Homo sapiens FAM98A (Protein FAM98A) (entries 1 to 254 of 764)

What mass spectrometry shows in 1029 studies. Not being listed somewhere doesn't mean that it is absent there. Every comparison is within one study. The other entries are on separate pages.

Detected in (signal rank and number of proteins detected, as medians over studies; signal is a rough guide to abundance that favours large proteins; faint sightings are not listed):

  SEM cells — no. 620 of 8100 (1 study)
  bone marrow stromal stem cells — no. 440 of 3700 (1 study)
  MAST109 cells — no. 750 of 8700 (1 study)
  HCCLM3 cells — no. 660 of 5800 (1 study)
  KCNR cells — no. 850 of 8700 (1 study)
  gingival fibroblasts (Homo sapiens with Human alphaherpesvirus 1) — no. 680 of 5200 (1 study)
  MRC-5 cells (Homo sapiens with Simian adenovirus Y25 with Severe acute respiratory syndrome coronavirus 2) — no. 760 of 5900 (1 study)
  cultured adipocytes — no. 760 of 6000 (1 study)
  PSN1 cells — no. 980 of 8900 (1 study)
  IMR-90 cells — no. 930 of 7500 (1 study)
  Mast97 cells — no. 1000 of 8700 (1 study)
  MRC-5 cells — no. 800 of 4700 (2 studies, 740 to 860)
  MUTZ-3 cells — no. 780 of 4200 (1 study)
  1321N1 cells — no. 1300 of 11000 (1 study)
  inner annulus fibrosus — no. 380 of 970 (1 study)
  fibroblasts (Homo sapiens with human cytomegalovirus) — no. 1000 of 6600 (1 study)
  fibroblasts (Homo sapiens with Human betaherpesvirus 5) — no. 1100 of 6900 (1 study)
  HMC3 cells — no. 1200 of 8100 (2 studies, 1000 to 1400)
  AC16 cells (Homo sapiens with Severe acute respiratory syndrome coronavirus 2) — no. 890 of 4400 (1 study)
  EBC-1 cells — no. 1100 of 7100 (1 study)
  dental pulp stem cells — no. 940 of 4400 (1 study)
  kidney tubular epithelial cells — no. 1400 of 9200 (1 study)
  Patu-T cells — no. 780 of 2800 (1 study)
  hTERT RPE-1 cells — no. 1300 of 7100 (3 studies, 920 to 2200)
  Flp-In T-REx 293 cells — no. 1400 of 8300 (1 study)
  bone marrow-derived mesenchymal stromal cells — no. 380 of 650 (1 study)
  ERα-CALUX cells — no. 1100 of 4700 (1 study)
  SNU-423 cells — no. 1300 of 6600 (1 study)
  HUVEC — no. 1200 of 6000 (7 studies, 950 to 2100)
  cartilage chondrocytes — no. 880 of 3100 (1 study)
  hepatic stellate cells — no. 1300 of 6400 (1 study)
  SK-MEL-28 cells — no. 1300 of 7000 (2 studies)
  SaOS-2 cells — no. 1300 of 7000 (1 study)
  TIG-3 cells — no. 1300 of 6700 (1 study)
  BJ-5ta cells — no. 1300 of 6400 (1 study)
  H1792 cells — no. 880 of 2900 (1 study)
  iPSC-derived endothelial cells — no. 1300 of 6700 (1 study)
  Ramos cells — no. 1100 of 4500 (5 studies, 800 to 1600)
  HMy2.C1R cells — no. 1500 of 7700 (1 study)
  cultured cancer cells — no. 1500 of 8300 (1 study)
  stem cell-derived cerebral organoids — no. 1300 of 5600 (1 study)
  OCI cells — no. 910 of 2900 (1 study)
  patient-derived tumoroids — no. 1400 of 6600 (1 study)
  Hep3B2.1-7 cells — no. 1400 of 6600 (1 study)
  SK-N-SH cells (Homo sapiens with Severe acute respiratory syndrome coronavirus 2) — no. 1200 of 4600 (1 study)
  LS180 cells — no. 1800 of 11000 (1 study)
  meibomian gland carcinoma cells — no. 1100 of 3800 (1 study)
  WM239A cells — no. 1500 of 7200 (1 study)
  KM12 cells — no. 1300 of 5500 (2 studies, 980 to 1600)
  HFFF-TERT fibroblasts (Homo sapiens with Human betaherpesvirus 5) — no. 1500 of 7000 (2 studies, 1200 to 1700)
  A549 cells (Homo sapiens with Human adenovirus C serotype 5) — no. 1300 of 5600 (1 study)
  myoblasts — no. 1000 of 3400 (1 study)
  blood outgrowth endothelial cells — no. 1600 of 8300 (1 study)
  trophectoderm-like cells — no. 1600 of 8600 (1 study)
  EA.hy926 cells — no. 1600 of 7900 (2 studies, 1500 to 1600)
  liver sinusoidal endothelial cells — no. 1500 of 6800 (1 study)
  RD cells (Homo sapiens with Enterovirus A71) — no. 900 of 2600 (1 study)
  U-87 MG cells — no. 1500 of 7400 (3 studies, 1100 to 2400)
  bronchial epithelial cells (Homo sapiens with Severe acute respiratory syndrome coronavirus 2) — no. 1300 of 5400 (1 study)
  fibroblasts — no. 1400 of 5700 (6 studies, 1200 to 2200)
  dermal fibroblasts — no. 1300 of 5300 (10 studies, middle half 960 to 1800)
  glioma stem cells — no. 1500 of 7000 (3 studies, 1300 to 2300)
  brain microvascular endothelial cells — no. 1300 of 4900 (5 studies, 1100 to 2000)
  A549 cells (Homo sapiens with Simian adenovirus Y25 with Severe acute respiratory syndrome coronavirus 2) — no. 1500 of 6400 (1 study)
  myoblasts (Homo sapiens with Zika virus) — no. 1000 of 3300 (1 study)
  umbilical vein endothelial cells — no. 1400 of 5600 (4 studies, 980 to 1700)
  SUM159PT cells — no. 1400 of 5600 (5 studies, 1100 to 1800)
  bronchial epithelial cells (Homo sapiens with Severe acute respiratory syndrome-related coronavirus) — no. 1400 of 5400 (1 study)
  NCI-H2030 cells — no. 1400 of 5600 (2 studies, 1300 to 1500)
  kidney endothelial cells — no. 1700 of 8500 (1 study)
  VL-17A cells — no. 1500 of 6100 (1 study)
  JJN-3 cells — no. 1700 of 8400 (1 study)
  BLM cells — no. 1700 of 7700 (1 study)
  DAOY cells — no. 1500 of 5900 (2 studies, 890 to 2000)
  SK-MEL-147 cells — no. 1700 of 8000 (1 study)
  cholangiocytes — no. 1600 of 7500 (1 study)
  A549-ACE2 cells (Homo sapiens with Severe acute respiratory syndrome-related coronavirus) — no. 1400 of 5700 (1 study)
  lymphoma cell lines — no. 1800 of 9100 (1 study)
  SK-MEL-2 cells — no. 1500 of 6600 (1 study)
  MFM223 and MDA-MB-231 cells — no. 1600 of 6900 (1 study)
  A1847 cells — no. 1300 of 4400 (1 study)
  valve interstitial cells — no. 1700 of 7600 (1 study)
  A375R cells — no. 1400 of 5600 (1 study)
  glioblastoma cells — no. 1500 of 6400 (5 studies, 1000 to 2900)
  Hs 578T cells — no. 1400 of 5600 (2 studies, 790 to 2100)
  aortic smooth muscle cells — no. 1400 of 5300 (1 study)
  pancreatic cancer cells — no. 1500 of 6300 (3 studies, 950 to 1800)
  OVCAR-3 cells — no. 1800 of 8700 (2 studies, 1400 to 2200)
  NCI-H1975 cells — no. 1700 of 7900 (1 study)
  pancreatic stellate cells — no. 630 of 1000 (1 study)
  cardiac endothelial cells — no. 1800 of 8400 (1 study)
  liver endothelial cells — no. 1800 of 8400 (1 study)
  lung endothelial cells — no. 1800 of 8500 (1 study)
  lung microvascular endothelial cells — no. 1400 of 4600 (1 study)
  A-498 cells — no. 1500 of 5300 (2 studies, 1400 to 1600)
  LUHMES cells — no. 1400 of 4700 (2 studies, 1100 to 1700)
  iPSC-derived cardiomyocyte differentiation culture — no. 1300 of 4400 (1 study)
  JHOC-5 cells — no. 1700 of 6900 (2 studies, 870 to 2500)
  brain endothelial cells — no. 1900 of 8500 (1 study)
  cancer cell lines — no. 1700 of 6900 (2 studies, 790 to 2600)
  GSC456 glioblastoma stem cells — no. 1700 of 7000 (1 study)
  pluripotent stem cells — no. 1500 of 5600 (1 study)
  dermal lymphatic endothelial cells — no. 1400 of 4600 (1 study)
  H4 neuroglioma cells — no. 1200 of 3500 (1 study)
  lymphoblastoid cells — no. 1200 of 3600 (2 studies, 1000 to 1400)
  aortic endothelial cells — no. 1600 of 6100 (2 studies, 1300 to 1900)
  Caki-2 cells — no. 1200 of 3300 (1 study)
  JeKo-1 cells — no. 1500 of 5500 (1 study)
  EGI-1 cells — no. 1600 of 5800 (1 study)
  SQ20B cells — no. 1200 of 3200 (1 study)
  NCI-H929 cells — no. 1900 of 8500 (1 study)
  adipose-derived stem cells — no. 1200 of 3100 (1 study)
  skin fibroblasts — no. 1400 of 4300 (8 studies, middle half 1200 to 1800)
  cytotrophoblast progenitor cells — no. 1100 of 2900 (1 study)
  MCF10A cells — no. 1600 of 6000 (8 studies, middle half 1500 to 2500)
  brainstem organoids — no. 1200 of 3000 (1 study)
  451Lu cells — no. 1300 of 4000 (1 study)
  MEG-01 cells — no. 1800 of 7300 (2 studies, 1700 to 1900)
  Merkel cell carcinoma xenograft tumor (Homo sapiens with Mus musculus) — no. 2200 of 11000 (1 study)
  Caco-2 cells — no. 1600 of 5700 (4 studies, 120 to 2900)
  HEK293T cells — no. 1600 of 5400 (43 studies, middle half 1200 to 2000)
  A549 cells — no. 1700 of 6300 (27 studies, middle half 1600 to 2200)
  NB1 cells — no. 2000 of 8300 (2 studies, 1700 to 2200)
  bone marrow mesenchymal progenitor cells — no. 1300 of 3500 (1 study)
  A549 cells (Homo sapiens with Influenza A virus) — no. 1800 of 7100 (4 studies, 1400 to 2000)
  embryonic stem cells — no. 1800 of 7100 (6 studies, 1100 to 2200)
  A549 cells (Homo sapiens with Influenza B virus) — no. 1600 of 5300 (1 study)
  SW1463 cells — no. 2100 of 8600 (1 study)
  myospheres — no. 1100 of 2500 (1 study)
  organotypic epidermis — no. 1800 of 6700 (1 study)
  lentoid bodies — no. 2100 of 8700 (1 study)
  induced pluripotent stem cells — no. 1900 of 7300 (18 studies, middle half 1300 to 2200)
  A549 cells (Homo sapiens with Severe acute respiratory syndrome coronavirus 2) — no. 1400 of 4100 (4 studies, 1100 to 2000)
  OE33 cells — no. 1700 of 5500 (1 study)
  LP-1 cells — no. 2000 of 8100 (1 study)
  T-REx-293 cells — no. 1900 of 7100 (2 studies, 1400 to 2400)
  AC16 cells — no. 1800 of 6500 (2 studies, 1300 to 2300)
  tumor pericytes — no. 1700 of 5600 (1 study)
  OECM-1 cells — no. 1900 of 6700 (1 study)
  MDA-MB-468 cells — no. 1900 of 6700 (3 studies, 1600 to 2500)
  pancreatic islets — no. 1900 of 6900 (1 study)
  interventricular septum — no. 1700 of 5400 (1 study)
  germinal vesicle oocytes — no. 1800 of 6000 (1 study)
  HFFF-TERT fibroblasts — no. 1900 of 6900 (2 studies, 1700 to 2100)
  OMM2.3 cells — no. 1300 of 3300 (1 study)
  NT2-D1 cells — no. 1600 of 4800 (1 study)
  placenta barrier model — no. 2000 of 7000 (1 study)
  THP-1 macrophages (Homo sapiens with Vaccinia virus) — no. 2000 of 7200 (1 study)
  HEK293 cells — no. 1800 of 6100 (41 studies, middle half 1600 to 2400)
  synovial fibroblasts — no. 1800 of 6000 (1 study)
  skeletal muscle myotubes — no. 1400 of 3400 (2 studies, 740 to 2000)
  A549-ACE2 cells (Homo sapiens with Severe acute respiratory syndrome coronavirus 2) — no. 1800 of 5700 (3 studies, 1600 to 2300)
  Flp-In 293 cells — no. 2100 of 7700 (1 study)
  exocrine pancreas — no. 1800 of 5800 (2 studies, 1500 to 2100)
  bone marrow mesenchymal stromal cells — no. 1600 of 4800 (2 studies, 1600 to 1700)
  Caki-1 cells — no. 1400 of 3400 (1 study)
  SU.86.86 cells — no. 2100 of 7900 (1 study)
  HFFF-TERT fibroblasts (Homo sapiens with Vaccinia virus) — no. 2000 of 6900 (2 studies, 1700 to 2200)
  heart left ventricle — no. 1600 of 4300 (4 studies, 1200 to 2400)
  SNU-C5 cells (Homo sapiens with Escherichia coli) — no. 2300 of 9100 (1 study)
  OCI-AML3 cells — no. 1500 of 4100 (3 studies, 1000 to 3500)
  LN-229 cells — no. 1300 of 2900 (1 study)
  induced hepatocytes — no. 1800 of 5900 (1 study)
  mesenchymal stem cells — no. 1700 of 4800 (4 studies, 930 to 2500)
  U251 cells — no. 1800 of 5400 (3 studies, 1700 to 2000)
  MOLM-13 cells — no. 1800 of 5800 (3 studies, 1100 to 3200)
  SNU-C5 cells — no. 2200 of 8000 (1 study)
  cancer-associated fibroblasts — no. 2000 of 6700 (2 studies, 1800 to 2200)
  epithelial cells — no. 1300 of 2900 (1 study)
  LS174T cells — no. 1700 of 4700 (2 studies, 1500 to 1800)
  blastocyst — no. 1800 of 5800 (1 study)
  HEK293 Flp-In cells — no. 2200 of 8400 (1 study)
  skin organoid epidermis — no. 2000 of 7100 (1 study)
  prostate cancer cells — no. 2200 of 8400 (2 studies, 1800 to 2600)
  HL-60 cells — no. 1800 of 5500 (4 studies, 1200 to 3100)
  MDA-MB-415 cells — no. 1600 of 4000 (1 study)
  N/TERT keratinocytes — no. 1700 of 4700 (1 study)
  SK-BR-3 cells — no. 1600 of 4400 (2 studies, 1500 to 1800)
  HaCaT cells — no. 2100 of 7100 (4 studies, 1800 to 2300)
  U2OS cells — no. 1700 of 5000 (19 studies, middle half 1500 to 2000)
  HAP1 cells — no. 2100 of 7100 (11 studies, middle half 1800 to 2700)
  A549-ACE2 cells — no. 1900 of 5700 (3 studies, 1600 to 2200)
  fibroblasts (Homo sapiens with Murine respirovirus) — no. 2100 of 7300 (1 study)
  osteoblasts — no. 2100 of 7100 (1 study)
  DLD-1 cells — no. 1500 of 3800 (9 studies, middle half 1400 to 1700)
  iPSC-derived astrocytes — no. 2100 of 6800 (4 studies, 1100 to 3500)
  low-grade serous ovarian carcinoma cell lines — no. 1900 of 5500 (1 study)
  HEK293A cells — no. 1700 of 4400 (1 study)
  CA1 region of hippocampus — no. 1800 of 5300 (1 study)
  epidermis of skin equivalent — no. 1500 of 3700 (1 study)
  cardiac fibroblasts — no. 1400 of 3200 (2 studies)
  HFFF2 cells (Homo sapiens with Human betaherpesvirus 5) — no. 2100 of 6800 (1 study)
  2102Ep cells — no. 1400 of 3200 (1 study)
  RKO cells — no. 1800 of 5200 (9 studies, middle half 1300 to 2100)
  ARPE-19 cells — no. 2000 of 6600 (2 studies, 2000 to 2100)
  coronary artery endothelial cells — no. 1600 of 3900 (4 studies, 1200 to 1900)
  RPMI-8226 cells — no. 2000 of 6200 (2 studies, 1900 to 2100)
  colorectal cancer organoids — no. 2000 of 6400 (1 study)
  colon cancer cells — no. 2000 of 6100 (1 study)
  iPS cells — no. 1600 of 3800 (4 studies, 1000 to 2200)
  SK-N-BE(2)-C cells — no. 1700 of 4700 (1 study)
  myotubes — no. 1500 of 3700 (2 studies, 1100 to 2000)
  LPS141 cells — no. 2100 of 6600 (1 study)
  exocrine pancreas parenchyma — no. 2000 of 5900 (1 study)
  proximal tubular epithelial cells — no. 2000 of 6400 (1 study)
  N/TERT-1 keratinocytes — no. 2100 of 6900 (1 study)
  Tig120 fibroblasts — no. 1500 of 3500 (1 study)
  HaCaT cells (Homo sapiens with Human alphaherpesvirus 1) — no. 1900 of 5800 (1 study)
  left ventricle — no. 1800 of 5000 (5 studies, 1000 to 2400)
  PC-3 cells — no. 1900 of 5800 (10 studies, middle half 1700 to 2100)
  iPSC-derived neurons — no. 2100 of 6800 (6 studies, 1200 to 3700)
  ACHN cells — no. 1500 of 3400 (1 study)
  ECRF24 cells — no. 1500 of 3300 (1 study)
  BE(2)-C cells — no. 1900 of 5400 (2 studies, 1500 to 2400)
  endothelial colony forming cells — no. 2400 of 8300 (1 study)
  Huh1 cells — no. 2000 of 5900 (2 studies, 1900 to 2000)
  head and neck squamous cell carcinoma tumor — no. 2500 of 9200 (1 study)
  H9 embryonic stem cells — no. 1800 of 4600 (1 study)
  stratum corneum — no. 1500 of 3500 (1 study)
  NCI-H23 cells — no. 1900 of 5400 (2 studies, 1600 to 2300)
  JSQ-3 cells — no. 1500 of 3300 (1 study)
  PC-3 and PC-3M cells — no. 1300 of 2600 (1 study)
  entorhinal cortex — no. 1800 of 4800 (1 study)
  2-cell embryo — no. 2100 of 6100 (1 study)
  bronchial epithelial cells — no. 1800 of 4600 (2 studies, 1300 to 2300)
  TEX cells — no. 2200 of 6800 (1 study)
  HFF-1 cells (Homo sapiens with Human betaherpesvirus 5) — no. 1900 of 5100 (1 study)
  786-O cells — no. 1200 of 2200 (1 study)
  glioblastoma stem cells — no. 1600 of 3400 (1 study)
  HFF-1 cells — no. 1800 of 4700 (4 studies, 630 to 2300)
  HPNE cells — no. 1900 of 4900 (1 study)
  AGS cells — no. 1900 of 5300 (3 studies, 1800 to 2000)
  QBI-293 cells — no. 2200 of 7000 (1 study)
  K562 cells — no. 2100 of 6200 (20 studies, middle half 1700 to 2600)
  OPM-2 cells — no. 2400 of 8100 (1 study)
  renal proximal tubular epithelial cells (Homo sapiens with BK polyomavirus) — no. 2300 of 7500 (1 study)
  SCC61 cells — no. 1600 of 3300 (1 study)
  podocytes — no. 1500 of 2900 (1 study)
  stem cell-derived cardiomyocyte aggregates — no. 1700 of 4000 (1 study)
  adipocytes — no. 1700 of 3700 (2 studies, 1200 to 2100)
  trophectoderm stem cells — no. 1500 of 3000 (1 study)
  foreskin fibroblasts — no. 1500 of 3000 (3 studies, 1400 to 4100)
  Ishikawa cells — no. 2000 of 5400 (2 studies, 1900 to 2100)
  bone marrow mesenchymal stem cells — no. 1700 of 4000 (3 studies, 940 to 2100)
  KMS-34 cells — no. 1900 of 4700 (1 study)
  RD cells — no. 2400 of 7700 (2 studies, 1600 to 3200)
  hepatocyte spheroids — no. 1500 of 3100 (1 study)
  HepG2 cells — no. 2200 of 6200 (19 studies, middle half 1800 to 2500)
  GAMG cells — no. 2300 of 7000 (2 studies, 2000 to 2600)
  A431 cells — no. 2500 of 7900 (3 studies, 1600 to 2500)
  ovarian clear cell carcinoma cells — no. 2200 of 6100 (1 study)
  lung — no. 2600 of 8800 (3 studies, 2400 to 3700)
  T47D cells — no. 1900 of 4800 (7 studies, 1600 to 4000)
  T-ALL cells — no. 2400 of 7500 (1 study)